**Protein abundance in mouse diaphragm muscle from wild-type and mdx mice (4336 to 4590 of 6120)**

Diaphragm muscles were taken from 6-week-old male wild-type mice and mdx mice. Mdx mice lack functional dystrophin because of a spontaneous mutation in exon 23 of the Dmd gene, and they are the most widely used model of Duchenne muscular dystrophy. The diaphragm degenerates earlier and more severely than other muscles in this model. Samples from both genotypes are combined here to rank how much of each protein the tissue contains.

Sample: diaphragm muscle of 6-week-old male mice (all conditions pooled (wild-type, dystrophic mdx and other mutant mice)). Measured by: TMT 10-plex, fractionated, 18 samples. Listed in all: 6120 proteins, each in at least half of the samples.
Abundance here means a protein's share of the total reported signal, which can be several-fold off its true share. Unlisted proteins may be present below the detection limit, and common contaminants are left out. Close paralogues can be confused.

gene	protein name	share (ppm)
Add2	Beta-adducin	21
Cend1	Cell cycle exit and neuronal differentiation protein 1	21
Dtd2	D-aminoacyl-tRNA deacylase 2	21
Smpd4	Sphingomyelin phosphodiesterase 4	21
Thrsp	Thyroid hormone-inducible hepatic protein	21
Akap8l	A-kinase anchor protein 8-like	21
Dynlt1	Dynein light chain Tctex-type 1	21
Rab3d	Ras-related protein Rab-3D	21
Apobr	Apolipoprotein B receptor	21
Ufm1	Ubiquitin-fold modifier 1	21
Prkrip1	PRKR-interacting protein 1	21
Ncbp3	Nuclear cap-binding protein subunit 3	21
Bet1l	BET1-like protein	21
Vipas39	Spermatogenesis-defective protein 39 homolog	20
Uroc1	Urocanate hydratase	20
Rragd	Ras-related GTP-binding protein D	20
Pdcd10	Programmed cell death protein 10	20
Aqp4	Aquaporin-4	20
Snx16	Sorting nexin-16	20
Sult1a1	Sulfotransferase 1A1	20
Rnf121	E3 ubiquitin ligase Rnf121	20
Nol11	Nucleolar protein 11	20
Slu7	Pre-mRNA-splicing factor SLU7	20
Rrp9	U3 small nucleolar RNA-interacting protein 2	20
Trir	Telomerase RNA component interacting RNase	20
Rrad	GTP-binding protein RAD	20
Ago1	Protein argonaute-1	20
Rbbp5	Retinoblastoma-binding protein 5	20
Brap	BRCA1-associated protein	20
Tmem126b	Complex I assembly factor TMEM126B, mitochondrial	20
Tbc1d5	TBC1 domain family member 5	20
Rdh11	Retinol dehydrogenase 11	20
Cfap418	Cilia- and flagella-associated protein 418	20
Birc2	Baculoviral IAP repeat-containing protein 2	20
Sos2	Son of sevenless homolog 2	20
Mtor	Serine/threonine-protein kinase mTOR	20
Ano1	Anoctamin-1	20
Lmtk2	Serine/threonine-protein kinase LMTK2	20
Prkdc	DNA-dependent protein kinase catalytic subunit	20
Lamtor2	Ragulator complex protein LAMTOR2	20
Cdk2	Cyclin-dependent kinase 2	20
Arhgef28	Rho guanine nucleotide exchange factor 28	20
Eif2ak2	Interferon-induced, double-stranded RNA-activated protein kinase	20
Mif4gd	MIF4G domain-containing protein	20
Lpgat1	Acyl-CoA:lysophosphatidylglycerol acyltransferase 1	20
Arhgap12	Rho GTPase-activating protein 12	20
D8Ertd738e	Leydig cell tumor 10 kDa protein homolog	20
Cnot3	CCR4-NOT transcription complex subunit 3	20
Tgtp1/Tgtp2	T-cell-specific guanine nucleotide triphosphate-binding protein 1	20
Rbpms/Rbpms2	RNA-binding protein with multiple splicing	20
Man2a2	Alpha-mannosidase 2x	20
Anapc7	Anaphase-promoting complex subunit 7	20
Cog8	Conserved oligomeric Golgi complex subunit 8	20
Serpina3g/Serpina3f	Serine protease inhibitor A3G	20
Pigk	GPI-anchor transamidase	20
Pdzrn3	E3 ubiquitin-protein ligase PDZRN3	20
Ptpra	Receptor-type tyrosine-protein phosphatase alpha	20
Cenpe	Centromere-associated protein E	20
Dnmbp	Dynamin-binding protein	20
Zfyve1	Zinc finger FYVE domain-containing protein 1	20
Nup188	Nucleoporin NUP188	20
Srpk3	SRSF protein kinase 3	20
Bop1	Ribosome biogenesis protein BOP1	20
Pdzd8	PDZ domain-containing protein 8	20
Rida	2-iminobutanoate/2-iminopropanoate deaminase	20
Rcor3	REST corepressor 3	20
Ap1s1	AP-1 complex subunit sigma-1A	20
Aph1a	Gamma-secretase subunit APH-1A	20
Crp	C-reactive protein	20
Siae	Sialate O-acetylesterase	20
Septin6	Septin-6	20
Traf6	TNF receptor-associated factor 6	20
Wnk2	Serine/threonine-protein kinase WNK2	20
Snrk	SNF-related serine/threonine-protein kinase	20
Plekhf1	Pleckstrin homology domain-containing family F member 1	20
Masp2	Mannan-binding lectin serine protease 2	20
Mcrip2	MAPK regulated corepressor interacting protein 2	20
Gcsh	Glycine cleavage system H protein, mitochondrial	20
Pnisr	Arginine/serine-rich protein PNISR	20
Mrps11	Small ribosomal subunit protein uS11m	20
Ubqln2	Ubiquilin-2	20
Lamtor1	Ragulator complex protein LAMTOR1	20
Ankrd13a	Ankyrin repeat domain-containing protein 13A	20
Tax1bp3	Tax1-binding protein 3	20
Akap10	A-kinase anchor protein 10, mitochondrial	19
Dock8	Dedicator of cytokinesis protein 8	19
Blk	Tyrosine-protein kinase Blk	19
Cpe	Carboxypeptidase E	19
Arpc5l	Actin-related protein 2/3 complex subunit 5-like protein	19
Prpf18	Pre-mRNA-splicing factor 18	19
Mib1	E3 ubiquitin-protein ligase MIB1	19
Ralgapb	Ral GTPase-activating protein subunit beta	19
Mgat1	Alpha-1,3-mannosyl-glycoprotein 2-beta-N-acetylglucosaminyltransferase	19
Slc44a1	Choline transporter-like protein 1	19
Plxna2	Plexin-A2	19
Ankmy2	Ankyrin repeat and MYND domain-containing protein 2	19
Smpd1	Sphingomyelin phosphodiesterase	19
Elp6	Elongator complex protein 6	19
Vps51	Vacuolar protein sorting-associated protein 51 homolog	19
Znrd2	Protein ZNRD2	19
Spats2l	SPATS2-like protein	19
Galns	N-acetylgalactosamine-6-sulfatase	19
Cwc22	Pre-mRNA-splicing factor CWC22 homolog	19
Dennd4b	DENN domain-containing protein 4B	19
Ehbp1	EH domain-binding protein 1	19
Dpm3	Dolichol-phosphate mannosyltransferase subunit 3	19
Prpf38b	Pre-mRNA-splicing factor 38B	19
Serpina10	Protein Z-dependent protease inhibitor	19
Arhgef10l	Rho guanine nucleotide exchange factor 10-like protein	19
Ccnh	Cyclin-H	19
Ehd3	EH domain-containing protein 3	19
Heatr5a	HEAT repeat-containing protein 5A	19
P3h4	Endoplasmic reticulum protein SC65	19
Tmem201	Transmembrane protein 201	19
Tmem165	Putative divalent cation/proton antiporter TMEM165	19
Smap2	Stromal membrane-associated protein 2	19
Rmnd5a	E3 ubiquitin-protein ligase RMND5A	19
Casz1	Zinc finger protein castor homolog 1	19
Fhit	Bis(5'-adenosyl)-triphosphatase	19
Ctbs	Di-N-acetylchitobiase	19
Pawr	PRKC apoptosis WT1 regulator protein	19
Pgm2l1	Glucose 1,6-bisphosphate synthase	19
C1qb	Complement C1q subcomponent subunit B	19
Ankzf1	tRNA endonuclease ANKZF1	19
Cyp27a1	Sterol 26-hydroxylase, mitochondrial	19
Ptpn9	Tyrosine-protein phosphatase non-receptor type 9	19
Ctnnal1	Alpha-catulin	19
Rps6kb1	Ribosomal protein S6 kinase beta-1	19
Gcat	2-amino-3-ketobutyrate coenzyme A ligase, mitochondrial	19
Exosc8	Exosome complex component RRP43	19
Brix1	Ribosome biogenesis protein BRX1 homolog	19
Eef2k	Eukaryotic elongation factor 2 kinase	19
Mrpl23	Large ribosomal subunit protein uL23m	19
Myo5a	Unconventional myosin-Va	19
Fv1	Friend virus susceptibility protein 1	19
Ppox	Protoporphyrinogen oxidase	19
Prkce/Prkch	Protein kinase C epsilon type	19
Rnf170	E3 ubiquitin-protein ligase RNF170	19
Ric8b	Chaperone Ric-8B	19
Rnaseh2a	Ribonuclease H2 subunit A	19
Capn7	Calpain-7	19
Gpat4	Glycerol-3-phosphate acyltransferase 4	19
Ergic2	Endoplasmic reticulum-Golgi intermediate compartment protein 2	19
Gtf2a1	Transcription initiation factor IIA subunit 1	19
Ces1f	Carboxylesterase 1F	19
Slc9a1	Sodium/hydrogen exchanger 1	19
Sik3	Serine/threonine-protein kinase SIK3	19
Rap2a	Ras-related protein Rap-2a	19
Sort1	Sortilin	19
Toe1	Target of EGR1 protein 1	19
Naa30	N-alpha-acetyltransferase 30	19
Ube2d3	Ubiquitin-conjugating enzyme E2 D3	19
Idi1	Isopentenyl-diphosphate Delta-isomerase 1	19
Snx21	Sorting nexin-21	19
Mtmr10	Myotubularin-related protein 10	19
Ascc3	Activating signal cointegrator 1 complex subunit 3	19
Cox11	Cytochrome c oxidase assembly protein COX11, mitochondrial	19
Nt5c3b	7-methylguanosine phosphate-specific 5'-nucleotidase	18
Txndc12	Thioredoxin domain-containing protein 12	18
Rab33b	Ras-related protein Rab-33B	18
Zmiz1/Zmiz2	Zinc finger MIZ domain-containing protein 1	18
Babam1	BRISC and BRCA1-A complex member 1	18
Gpatch8	G patch domain-containing protein 8	18
Cblb	E3 ubiquitin-protein ligase CBL-B	18
Sdc4	Syndecan-4	18
Arhgef40	Rho guanine nucleotide exchange factor 40	18
Notch2	Neurogenic locus notch homolog protein 2	18
Ark2n	Protein ARK2N	18
Casc3	Protein CASC3	18
Impact	Protein IMPACT	18
Mast4	Microtubule-associated serine/threonine-protein kinase 4	18
Atp7a	Copper-transporting ATPase 1	18
Lmbrd1	Lysosomal cobalamin transport escort protein LMBD1	18
Masp1	Mannan-binding lectin serine protease 1	18
Smg1	Serine/threonine-protein kinase SMG1	18
Rint1	RAD50-interacting protein 1	18
Dcaf1	DDB1- and CUL4-associated factor 1	18
Brd8	Bromodomain-containing protein 8	18
Rrp7a	Ribosomal RNA-processing protein 7 homolog A	18
Jam2	Junctional adhesion molecule B	18
F9	Coagulation factor IX	18
Cpn2	Carboxypeptidase N subunit 2	18
Trim21	E3 ubiquitin-protein ligase TRIM21	18
Dgka	Diacylglycerol kinase alpha	18
Fam177a1	Protein FAM177A1	18
Tmem119	Transmembrane protein 119	18
Ptpn2	Tyrosine-protein phosphatase non-receptor type 2	18
Fgd5	FYVE, RhoGEF and PH domain-containing protein 5	18
Phactr4	Phosphatase and actin regulator 4	18
Chad	Chondroadherin	18
Gtf2e1	General transcription factor IIE subunit 1	18
Rcc1l	RCC1-like G exchanging factor-like protein	18
Adcy4	Adenylate cyclase type 4	18
B3galt6	Beta-1,3-galactosyltransferase 6	18
Proc	Vitamin K-dependent protein C	18
Trmt6	tRNA (adenine(58)-N(1))-methyltransferase non-catalytic subunit TRM6	18
Ifit2	Interferon-induced protein with tetratricopeptide repeats 2	18
Stard7	StAR-related lipid transfer protein 7, mitochondrial	18
Commd9	COMM domain-containing protein 9	18
Rps6ka2	Ribosomal protein S6 kinase alpha-2	18
Rab8b	Ras-related protein Rab-8B	18
Irf2bp1	Interferon regulatory factor 2-binding protein 1	18
Mtus1	Microtubule-associated tumor suppressor 1 homolog	18
Unc119b	Protein unc-119 homolog B	18
Clec2d/Clec2g	C-type lectin domain family 2 member D	18
Rfk	Riboflavin kinase	18
Ulk3	Serine/threonine-protein kinase ULK3	18
Srp14	Signal recognition particle 14 kDa protein	18
Lhpp	Phospholysine phosphohistidine inorganic pyrophosphate phosphatase	18
Zfpl1	Zinc finger protein-like 1	18
Nup88	Nuclear pore complex protein Nup88	18
Znf318	Zinc finger protein 318	18
Ahdc1	Transcription factor Gibbin	18
Asap1	Arf-GAP with SH3 domain, ANK repeat and PH domain-containing protein 1	18
Pgs1	CDP-diacylglycerol--glycerol-3-phosphate 3-phosphatidyltransferase, mitochondrial	18
Sf3b4	Splicing factor 3B subunit 4	18
Arsb	Arylsulfatase B	18
Fau	Ubiquitin-like FUBI-ribosomal protein eS30 fusion protein	18
Pogz	Pogo transposable element with ZNF domain	18
Lyrm9	LYR motif-containing protein 9	18
Frmd8	FERM domain-containing protein 8	18
Adck5	Uncharacterized aarF domain-containing protein kinase 5	18
Exosc10	Exosome complex component 10	18
Golga7	Golgin subfamily A member 7	18
Noc3l	Nucleolar complex protein 3 homolog	18
Sorl1	Sortilin-related receptor	18
Mmgt1	ER membrane protein complex subunit 5	18
Epb41l1	Band 4.1-like protein 1	18
Spast	Spastin	18
Arhgap35	Rho GTPase-activating protein 35	18
Dab2ip	Disabled homolog 2-interacting protein	18
Selenoh	Selenoprotein H	18
Mtmr12	Myotubularin-related protein 12	18
Morf4l1	Mortality factor 4-like protein 1	18
Nmrk2	Nicotinamide riboside kinase 2	18
Hspa13	Heat shock 70 kDa protein 13	18
Nrip2	Nuclear receptor-interacting protein 2	18
Pgghg	Protein-glucosylgalactosylhydroxylysine glucosidase	18
Xpot	Exportin-T	18
Slc16a3	Monocarboxylate transporter 4	18
Senp8	Sentrin-specific protease 8	18
Cmtm6	CKLF-like MARVEL transmembrane domain-containing protein 6	18
Serinc1	Serine incorporator 1	18
Mrpl42	Large ribosomal subunit protein mL42	18
Fah	Fumarylacetoacetase	18
Cyp2d11/Cyp2d9	Cytochrome P450 2D11	18
Selenom	Selenoprotein M	18
Ston1	Stonin-1	18
Osbpl2	Oxysterol-binding protein-related protein 2	18
Chac2	Putative glutathione-specific gamma-glutamylcyclotransferase 2	18
Bcl9l	B-cell CLL/lymphoma 9-like protein	18
Clcn1	Chloride channel protein 1	17
Mboat7	Membrane-bound acylglycerophosphatidylinositol O-acyltransferase MBOAT7	17
Serpine2	Glia-derived nexin	17
Mcf2l	Guanine nucleotide exchange factor DBS	17